3-Methylphenylacetic acid

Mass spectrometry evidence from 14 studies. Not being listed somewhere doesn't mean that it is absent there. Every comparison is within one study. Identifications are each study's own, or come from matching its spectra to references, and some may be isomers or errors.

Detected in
  blood plasma (Homo sapiens) | 3 studies
  blood serum (Mus musculus) | 2 studies
  MIA PaCa-2 cells (Homo sapiens) | 1 study
  urine (Homo sapiens) | 1 study
  cecal contents (Mus musculus) | 1 study
  stress erythroid progenitors (Mus musculus) | 1 study
  hematopoietic stem and progenitor cells (Mus musculus) | 1 study
  infected red blood cells (Plasmodium falciparum with Homo sapiens) | 1 study
  cecal microbiota (microbial community) | 1 study

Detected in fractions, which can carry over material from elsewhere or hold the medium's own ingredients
  cardiac fibroblasts, culture medium (Homo sapiens) | 1 study
  culture medium (Mus musculus) | 1 study

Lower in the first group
  metronidazole vs untreated — serum of C57BL/6J mice bearing orthotopic PDAC tumors — 8.6-fold (n=5)